**Proteome of an adaptively evolved malonate-dependent Escherichia coli BAP1 strain (E1_S2) grown on glucose and malonate (rows 1–277 of 1389)**

The parent strain is E. coli BAP1 with bioH deleted, so it cannot make biotin. Without biotin, acetyl-CoA carboxylase cannot make malonyl-CoA, the building block for fatty acids and polyketides. The strain instead carries an inserted malonate transporter (MatC) and malonyl-CoA ligase (MatB), so it relies on added malonate for malonyl-CoA. Strain E1_S2 was isolated after this parent was evolved with a mutagenesis plasmid under limiting malonate; it carries a lac operator mutation that affects matBC expression and a fadI (beta-oxidation) mutation, and it was grown in M9 minimal medium with 2% glucose and 10 mM malonate for 48 h.

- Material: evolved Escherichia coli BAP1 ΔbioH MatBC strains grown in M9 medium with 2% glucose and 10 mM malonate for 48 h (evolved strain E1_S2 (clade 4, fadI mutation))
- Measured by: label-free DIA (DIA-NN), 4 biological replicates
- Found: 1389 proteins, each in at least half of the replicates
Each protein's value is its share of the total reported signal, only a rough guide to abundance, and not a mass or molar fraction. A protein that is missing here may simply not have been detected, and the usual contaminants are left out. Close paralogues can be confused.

| Gene | Protein id | Description | Amount (ppm) |
| --- | --- | --- | --- |
| pflB | P09373 | Formate acetyltransferase 1 | 48000 |
| tufA/tufB | P0CE47 | Elongation factor Tu 1 | 46000 |
| metE | P25665 | 5-methyltetrahydropteroyltriglutamate--homocysteine methyltransferase | 22000 |
| gapA | P0A9B2 | Glyceraldehyde-3-phosphate dehydrogenase A | 21000 |
| ilvC | P05793 | Ketol-acid reductoisomerase (NADP(+)) | 21000 |
| adhE | P0A9Q7 | Bifunctional aldehyde-alcohol dehydrogenase AdhE | 18000 |
| grcA | P68066 | Autonomous glycyl radical cofactor | 15000 |
| eno | P0A6P9 | Enolase | 14000 |
| groEL | P0A6F5 | Chaperonin GroEL | 13000 |
| fusA | P0A6M8 | Elongation factor G | 11000 |
| dnaK | P0A6Y8 | Chaperone protein DnaK | 11000 |
| atpA | P0ABB0 | ATP synthase subunit alpha | 10000 |
| aceE | P0AFG8 | Pyruvate dehydrogenase E1 component | 10000 |
| atpD | P0ABB4 | ATP synthase subunit beta | 9500 |
| ompA | P0A910 | Outer membrane protein A | 9000 |
| carB | P00968 | Carbamoyl phosphate synthase large chain | 8700 |
| clpB | P63284 | Chaperone protein ClpB | 8500 |
| pgk | P0A799 | Phosphoglycerate kinase | 8100 |
| icd | P08200 | Isocitrate dehydrogenase [NADP] | 8000 |
| aceF | P06959 | Dihydrolipoyllysine-residue acetyltransferase component of pyruvate dehydrogenase complex | 7300 |
| cysK | P0ABK5 | Cysteine synthase A | 7200 |
| glyA | P0A825 | Serine hydroxymethyltransferase | 6900 |
| ppc | P00864 | Phosphoenolpyruvate carboxylase | 6800 |
| lpdA | P0A9P0 | Dihydrolipoyl dehydrogenase | 6800 |
| ahpC | P0AE08 | Alkyl hydroperoxide reductase C | 6800 |
| rpsA | P0AG67 | Small ribosomal subunit protein bS1 | 6400 |
| rpoB | P0A8V2 | DNA-directed RNA polymerase subunit beta | 6000 |
| aspC | P00509 | Aspartate aminotransferase | 5900 |
| rpoC | P0A8T7 | DNA-directed RNA polymerase subunit beta' | 5800 |
| fbaA | P0AB71 | Fructose-bisphosphate aldolase class 2 | 5600 |
| ptsI | P08839 | Phosphoenolpyruvate-protein phosphotransferase | 5200 |
| tig | P0A850 | Trigger factor | 5200 |
| tsf | P0A6P1 | Elongation factor Ts | 4600 |
| pykF | P0AD61 | Pyruvate kinase I | 4600 |
| serA | P0A9T0 | D-3-phosphoglycerate dehydrogenase | 4400 |
| serC | P23721 | Phosphoserine aminotransferase | 4300 |
| dps | P0ABT2 | DNA protection during starvation protein | 4300 |
| metK | P0A817 | S-adenosylmethionine synthase | 4200 |
| glnA | P0A9C5 | Glutamine synthetase | 4200 |
| sucC | P0A836 | Succinate--CoA ligase [ADP-forming] subunit beta | 4100 |
| gltA | P0ABH7 | Citrate synthase | 4100 |
| rho | P0AG30 | Transcription termination factor Rho | 3800 |
| rplE | P62399 | Large ribosomal subunit protein uL5 | 3800 |
| pta | P0A9M8 | Phosphate acetyltransferase | 3700 |
| groES | P0A6F9 | Co-chaperonin GroES | 3700 |
| gltB | P09831 | Glutamate synthase [NADPH] large chain | 3600 |
| purA | P0A7D4 | Adenylosuccinate synthetase | 3600 |
| iscS | P0A6B7 | Cysteine desulfurase IscS | 3500 |
| rplB | P60422 | Large ribosomal subunit protein uL2 | 3500 |
| hupA | P0ACF0 | DNA-binding protein HU-alpha | 3500 |
| rplI | P0A7R1 | Large ribosomal subunit protein bL9 | 3500 |
| tktA | P27302 | Transketolase 1 | 3500 |
| rplF | P0AG55 | Large ribosomal subunit protein uL6 | 3500 |
| mdh | P61889 | Malate dehydrogenase | 3400 |
| rpsD | P0A7V8 | Small ribosomal subunit protein uS4 | 3400 |
| purH | P15639 | Bifunctional purine biosynthesis protein PurH | 3300 |
| rpsC | P0A7V3 | Small ribosomal subunit protein uS3 | 3200 |
| rpoA | P0A7Z4 | DNA-directed RNA polymerase subunit alpha | 3200 |
| gpmA | P62707 | 2,3-bisphosphoglycerate-dependent phosphoglycerate mutase | 3100 |
| acnB | P36683 | Aconitate hydratase B | 3100 |
| rpsG | P02359 | Small ribosomal subunit protein uS7 | 3100 |
| rplL | P0A7K2 | Large ribosomal subunit protein bL12 | 3000 |
| rplA | P0A7L0 | Large ribosomal subunit protein uL1 | 2900 |
| secA | P10408 | Protein translocase subunit SecA | 2900 |
| crr | P69783 | PTS system glucose-specific EIIA component | 2900 |
| nuoC | P33599 | NADH-quinone oxidoreductase subunit C/D | 2800 |
| dapD | P0A9D8 | 2,3,4,5-tetrahydropyridine-2,6-dicarboxylate N-succinyltransferase | 2700 |
| alaS | P00957 | Alanine--tRNA ligase | 2700 |
| gnd | P00350 | 6-phosphogluconate dehydrogenase, decarboxylating | 2700 |
| htpG | P0A6Z3 | Chaperone protein HtpG | 2700 |
| aspS | P21889 | Aspartate--tRNA ligase | 2700 |
| gltI | P37902 | Glutamate/aspartate import solute-binding protein | 2700 |
| lysC | P08660 | Lysine-sensitive aspartokinase 3 | 2700 |
| purL | P15254 | Phosphoribosylformylglycinamidine synthase | 2600 |
| rpsE | P0A7W1 | Small ribosomal subunit protein uS5 | 2600 |
| rplJ | P0A7J3 | Large ribosomal subunit protein uL10 | 2600 |
| rplD | P60723 | Large ribosomal subunit protein uL4 | 2500 |
| ptsH | P0AA04 | Phosphocarrier protein HPr | 2400 |
| rpsJ | P0A7R5 | Small ribosomal subunit protein uS10 | 2400 |
| carA | P0A6F1 | Carbamoyl phosphate synthase small chain | 2400 |
| katG | P13029 | Catalase-peroxidase | 2300 |
| purC | P0A7D7 | Phosphoribosylaminoimidazole-succinocarboxamide synthase | 2300 |
| sucD | P0AGE9 | Succinate--CoA ligase [ADP-forming] subunit alpha | 2300 |
| infB | P0A705 | Translation initiation factor IF-2 | 2300 |
| pnp | P05055 | Polyribonucleotide nucleotidyltransferase | 2300 |
| ileS | P00956 | Isoleucine--tRNA ligase | 2300 |
| metQ | P28635 | D-methionine-binding lipoprotein MetQ | 2300 |
| gatZ | P0C8J8 | D-tagatose-1,6-bisphosphate aldolase subunit GatZ | 2300 |
| sucA | P0AFG3 | 2-oxoglutarate dehydrogenase E1 component | 2200 |
| thrA | P00561 | Bifunctional aspartokinase/homoserine dehydrogenase 1 | 2200 |
| rpsB | P0A7V0 | Small ribosomal subunit protein uS2 | 2200 |
| sucB | P0AFG6 | Dihydrolipoyllysine-residue succinyltransferase component of 2-oxoglutarate dehydrogenase complex | 2200 |
| acpP | P0A6A8 | Acyl carrier protein | 2200 |
| prs | P0A717 | Ribose-phosphate pyrophosphokinase | 2200 |
| aroF | P00888 | Phospho-2-dehydro-3-deoxyheptonate aldolase, Tyr-sensitive | 2100 |
| asnS | P0A8M0 | Asparagine--tRNA ligase | 2100 |
| valS | P07118 | Valine--tRNA ligase | 2100 |
| ilvD | P05791 | Dihydroxy-acid dehydratase | 2000 |
| pykA | P21599 | Pyruvate kinase II | 2000 |
| serS | P0A8L1 | Serine--tRNA ligase | 2000 |
| rpsF | P02358 | Small ribosomal subunit protein bS6 | 2000 |
| fkpA | P45523 | FKBP-type peptidyl-prolyl cis-trans isomerase FkpA | 2000 |
| glyS | P00961 | Glycine--tRNA ligase beta subunit | 2000 |
| pepD | P15288 | Cytosol non-specific dipeptidase | 1900 |
| proS | P16659 | Proline--tRNA ligase | 1900 |
| aroG | P0AB91 | Phospho-2-dehydro-3-deoxyheptonate aldolase, Phe-sensitive | 1900 |
| pheT | P07395 | Phenylalanine--tRNA ligase beta subunit | 1900 |
| cysI | P17846 | Sulfite reductase [NADPH] hemoprotein beta-component | 1900 |
| cydA | P0ABJ9 | Cytochrome bd-I ubiquinol oxidase subunit 1 | 1900 |
| manX | P69797 | PTS system mannose-specific EIIAB component | 1900 |
| pfkA | P0A796 | ATP-dependent 6-phosphofructokinase isozyme 1 | 1900 |
| dppA | P23847 | Dipeptide-binding protein | 1900 |
| arnA | P77398 | Bifunctional polymyxin resistance protein ArnA | 1900 |
| rplC | P60438 | Large ribosomal subunit protein uL3 | 1900 |
| hns | P0ACF8 | DNA-binding protein H-NS | 1900 |
| malE | P0AEX9 | Maltose/maltodextrin-binding periplasmic protein | 1900 |
| livJ | P0AD96 | Leu/Ile/Val-binding protein | 1900 |
| sdhA | P0AC41 | Succinate dehydrogenase flavoprotein subunit | 1800 |
| fabI | P0AEK4 | Enoyl-[acyl-carrier-protein] reductase [NADH] FabI | 1800 |
| lysS | P0A8N3 | Lysine--tRNA ligase | 1800 |
| asd | P0A9Q9 | Aspartate-semialdehyde dehydrogenase | 1800 |
| nusA | P0AFF6 | Transcription termination/antitermination protein NusA | 1800 |
| asnB | P22106 | Asparagine synthetase B [glutamine-hydrolyzing] | 1700 |
| argH | P11447 | Argininosuccinate lyase | 1700 |
| metG | P00959 | Methionine--tRNA ligase | 1700 |
| metH | P13009 | Methionine synthase | 1700 |
| rplK | P0A7J7 | Large ribosomal subunit protein uL11 | 1700 |
| rpsI | P0A7X3 | Small ribosomal subunit protein uS9 | 1700 |
| talB | P0A870 | Transaldolase B | 1700 |
| thrS | P0A8M3 | Threonine--tRNA ligase | 1700 |
| rplO | P02413 | Large ribosomal subunit protein uL15 | 1700 |
| rplM | P0AA10 | Large ribosomal subunit protein uL13 | 1600 |
| rplQ | P0AG44 | Large ribosomal subunit protein bL17 | 1600 |
| cysP | P16700 | Thiosulfate-binding protein | 1600 |
| cysJ | P38038 | Sulfite reductase [NADPH] flavoprotein alpha-component | 1600 |
| hslU | P0A6H5 | ATP-dependent protease ATPase subunit HslU | 1600 |
| rplY | P68919 | Large ribosomal subunit protein bL25 | 1600 |
| oppA | P23843 | Periplasmic oligopeptide-binding protein OppA | 1600 |
| guaA | P04079 | GMP synthase [glutamine-hydrolyzing] | 1600 |
| rpsM | P0A7S9 | Small ribosomal subunit protein uS13 | 1500 |
| ftsZ | P0A9A6 | Cell division protein FtsZ | 1500 |
| ompF | P02931 | Outer membrane porin F | 1500 |
| rplS | P0A7K6 | Large ribosomal subunit protein bL19 | 1500 |
| leuS | P07813 | Leucine--tRNA ligase | 1500 |
| nuoG | P33602 | NADH-quinone oxidoreductase subunit G | 1500 |
| glmS | P17169 | Glutamine--fructose-6-phosphate aminotransferase [isomerizing] | 1400 |
| crp | P0ACJ8 | DNA-binding transcriptional dual regulator CRP | 1400 |
| malP | P00490 | Maltodextrin phosphorylase | 1400 |
| rpsH | P0A7W7 | Small ribosomal subunit protein uS8 | 1400 |
| rplV | P61175 | Large ribosomal subunit protein uL22 | 1400 |
| purT | P33221 | Formate-dependent phosphoribosylglycinamide formyltransferase | 1400 |
| adk | P69441 | Adenylate kinase | 1400 |
| pepN | P04825 | Aminopeptidase N | 1400 |
| sodB | P0AGD3 | Superoxide dismutase [Fe] | 1400 |
| uspA | P0AED0 | Universal stress protein A | 1400 |
| glnH | P0AEQ3 | Glutamine-binding periplasmic protein | 1400 |
| metF | P0AEZ1 | 5,10-methylenetetrahydrofolate reductase | 1400 |
| hisS | P60906 | Histidine--tRNA ligase | 1400 |
| ftsH | P0AAI3 | ATP-dependent zinc metalloprotease FtsH | 1400 |
| accA | P0ABD5 | Acetyl-coenzyme A carboxylase carboxyl transferase subunit alpha | 1400 |
| lrp | P0ACJ0 | Leucine-responsive regulatory protein | 1300 |
| bamA | P0A940 | Outer membrane protein assembly factor BamA | 1300 |
| hisG | P60757 | ATP phosphoribosyltransferase | 1300 |
| argG | P0A6E4 | Argininosuccinate synthase | 1300 |
| gdhA | P00370 | NADP-specific glutamate dehydrogenase | 1300 |
| tpiA | P0A858 | Triosephosphate isomerase | 1300 |
| tyrA | P07023 | T-protein | 1300 |
| atpH | P0ABA4 | ATP synthase subunit delta | 1300 |
| pyrG | P0A7E5 | CTP synthase | 1300 |
| ldhA | P52643 | D-lactate dehydrogenase | 1300 |
| ilvE | P0AB80 | Branched-chain-amino-acid aminotransferase | 1300 |
| rplP | P0ADY7 | Large ribosomal subunit protein uL16 | 1300 |
| yfbU | P0A8W8 | UPF0304 protein YfbU | 1300 |
| atpF | P0ABA0 | ATP synthase subunit b | 1300 |
| rpsK | P0A7R9 | Small ribosomal subunit protein uS11 | 1300 |
| metAS | P07623 | Homoserine O-succinyltransferase | 1200 |
| fabG | P0AEK2 | 3-oxoacyl-[acyl-carrier-protein] reductase FabG | 1200 |
| glnS | P00962 | Glutamine--tRNA ligase | 1200 |
| skp | P0AEU7 | Chaperone protein Skp | 1200 |
| pntA | P07001 | NAD(P) transhydrogenase subunit alpha | 1200 |
| hemL | P23893 | Glutamate-1-semialdehyde 2,1-aminomutase | 1200 |
| tyrB | P04693 | Aromatic-amino-acid aminotransferase | 1200 |
| sspA | P0ACA3 | Stringent starvation protein A | 1200 |
| ilvA | P04968 | L-threonine dehydratase biosynthetic IlvA | 1200 |
| atpG | P0ABA6 | ATP synthase gamma chain | 1200 |
| fabF | P0AAI5 | 3-oxoacyl-[acyl-carrier-protein] synthase 2 | 1200 |
| typA | P32132 |  | 1100 |
| fabB | P0A953 | 3-oxoacyl-[acyl-carrier-protein] synthase 1 | 1100 |
| grpE | P09372 | Protein GrpE | 1100 |
| rplR | P0C018 | Large ribosomal subunit protein uL18 | 1100 |
| hldD | P67910 | ADP-L-glycero-D-manno-heptose-6-epimerase | 1100 |
| nadE | P18843 | NH(3)-dependent NAD(+) synthetase | 1100 |
| gyrA | P0AES4 | DNA gyrase subunit A | 1100 |
| grxB | P0AC59 | Glutaredoxin 2 | 1100 |
| guaB | P0ADG7 | Inosine-5'-monophosphate dehydrogenase | 1100 |
| tpx | P0A862 | Thiol peroxidase | 1100 |
| pepB | P37095 | Peptidase B | 1100 |
| cspC | P0A9Y6 | Cold shock-like protein CspC | 1100 |
| yeaD | P39173 | Putative glucose-6-phosphate 1-epimerase | 1100 |
| trpB | P0A879 | Tryptophan synthase beta chain | 1100 |
| thrC | P00934 | Threonine synthase | 1100 |
| bamC | P0A903 | Outer membrane protein assembly factor BamC | 1100 |
| purB | P0AB89 | Adenylosuccinate lyase | 1100 |
| tmaR | P0A8M6 | Pole-localizer protein TmaR | 1000 |
| minD | P0AEZ3 | Septum site-determining protein MinD | 1000 |
| secD | P0AG90 | Protein translocase subunit SecD | 1000 |
| rplN | P0ADY3 | Large ribosomal subunit protein uL14 | 1000 |
| bamD | P0AC02 | Outer membrane protein assembly factor BamD | 1000 |
| ndh | P00393 | Type II NADH:quinone oxidoreductase | 1000 |
| ettA | P0A9W3 | Energy-dependent translational throttle protein EttA | 990 |
| ackA | P0A6A3 | Acetate kinase | 990 |
| bioD1 | P13000 | ATP-dependent dethiobiotin synthetase BioD 1 | 990 |
| accD | P0A9Q5 | Acetyl-coenzyme A carboxylase carboxyl transferase subunit beta | 980 |
| rplX | P60624 | Large ribosomal subunit protein uL24 | 980 |
| pgi | P0A6T1 | Glucose-6-phosphate isomerase | 980 |
| hupB | P0ACF4 | DNA-binding protein HU-beta | 970 |
| gpmI | P37689 | 2,3-bisphosphoglycerate-independent phosphoglycerate mutase | 970 |
| gltX | P04805 | Glutamate--tRNA ligase | 970 |
| panC | P31663 | Pantothenate synthetase | 970 |
| purM | P08178 | Phosphoribosylformylglycinamidine cyclo-ligase | 960 |
| metL | P00562 | Bifunctional aspartokinase/homoserine dehydrogenase 2 | 960 |
| arcA | P0A9Q1 | Aerobic respiration control protein ArcA | 960 |
| fklB | P0A9L3 | FKBP-type 22 kDa peptidyl-prolyl cis-trans isomerase | 960 |
| luxS | P45578 | S-ribosylhomocysteine lyase | 950 |
| ahpF | P35340 | Alkyl hydroperoxide reductase subunit F | 930 |
| rplT | P0A7L3 | Large ribosomal subunit protein bL20 | 930 |
| tyrS | P0AGJ9 | Tyrosine--tRNA ligase | 920 |
| phoP | P23836 | Transcriptional regulatory protein PhoP | 920 |
| gyrB | P0AES6 | DNA gyrase subunit B | 910 |
| purD | P15640 | Phosphoribosylamine--glycine ligase | 910 |
| pckA | P22259 | Phosphoenolpyruvate carboxykinase (ATP) | 910 |
| ribE | P61714 | 6,7-dimethyl-8-ribityllumazine synthase | 900 |
| manZ | P69805 | PTS system mannose-specific EIID component | 900 |
| can | P61517 | Carbonic anhydrase 2 | 890 |
| gcvP | P33195 | Glycine dehydrogenase (decarboxylating) | 880 |
| clpA | P0ABH9 | ATP-dependent Clp protease ATP-binding subunit ClpA | 880 |
| ybeZ | P0A9K3 | PhoH-like protein | 870 |
| prlC | P27298 | Oligopeptidase A | 870 |
| ibpA | P0C054 | Small heat shock protein IbpA | 870 |
| fepA | P05825 | Ferrienterobactin receptor | 870 |
| hldE | P76658 | Bifunctional protein HldE | 860 |
| argB | P0A6C8 | Acetylglutamate kinase | 860 |
| gltD | P09832 | Glutamate synthase [NADPH] small chain | 860 |
| ppiD | P0ADY1 | Periplasmic chaperone PpiD | 850 |
| slyD | P0A9K9 | FKBP-type peptidyl-prolyl cis-trans isomerase SlyD | 850 |
| rne | P21513 | Ribonuclease E | 850 |
| rplU | P0AG48 | Large ribosomal subunit protein bL21 | 850 |
| trpS | P00954 | Tryptophan--tRNA ligase | 840 |
| frr | P0A805 | Ribosome-recycling factor | 840 |
| mreB | P0A9X4 | Cell shape-determining protein MreB | 840 |
| wrbA | P0A8G6 | NAD(P)H dehydrogenase (quinone) | 840 |
| yajQ | P0A8E7 | Nucleotide-binding protein YajQ | 830 |
| pgm | P36938 | Phosphoglucomutase | 820 |
| cusA | P38054 | Cation efflux system protein CusA | 820 |
| sodA | P00448 | Superoxide dismutase [Mn] | 810 |
| argI | P04391 | Ornithine carbamoyltransferase subunit I | 800 |
| ydfZ | P64463 | Putative selenoprotein YdfZ | 800 |
| trpA | P0A877 | Tryptophan synthase alpha chain | 800 |
| rnr | P21499 | Ribonuclease R | 800 |
| fumA | P0AC33 | Fumarate hydratase class I, aerobic | 790 |
| ihfA | P0A6X7 | Integration host factor subunit alpha | 790 |
| ugd | P76373 | UDP-glucose 6-dehydrogenase | 790 |
| usg | P08390 | USG-1 protein | 780 |
| yncE | P76116 | Uncharacterized protein YncE | 780 |
| hisB | P06987 | Histidine biosynthesis bifunctional protein HisB | 780 |
| aroA | P0A6D3 | 3-phosphoshikimate 1-carboxyvinyltransferase | 780 |
| ydfG | P39831 | NADP-dependent 3-hydroxy acid dehydrogenase YdfG | 780 |
| sdhB | P07014 | Succinate dehydrogenase iron-sulfur subunit | 760 |
| degP | P0C0V0 | Periplasmic serine endoprotease DegP | 760 |
| eptC | P0CB39 | Phosphoethanolamine transferase EptC | 760 |
| uvrB | P0A8F8 | UvrABC system protein B | 760 |
| pepA | P68767 | Cytosol aminopeptidase | 750 |
| dcp | P24171 | Dipeptidyl carboxypeptidase | 750 |
| rpsP | P0A7T3 | Small ribosomal subunit protein bS16 | 750 |
| nusG | P0AFG0 | Transcription termination/antitermination protein NusG | 740 |
| argT | P09551 | Lysine/arginine/ornithine-binding periplasmic protein | 740 |
| pepP | P15034 | Xaa-Pro aminopeptidase | 740 |

Elongation factor Tu, glycolytic enzymes, chaperones and ATP synthase subunits sit near the top, as expected for a bacterial whole-cell lysate. Pyruvate formate-lyase (pflB), its glycyl radical cofactor (grcA) and the alcohol dehydrogenase AdhE are also highly ranked, which can indicate fermentative, oxygen-limited metabolism, although oxygen was not measured in these cultures. The high level of methionine synthase MetE is typical of E. coli grown in minimal medium without methionine.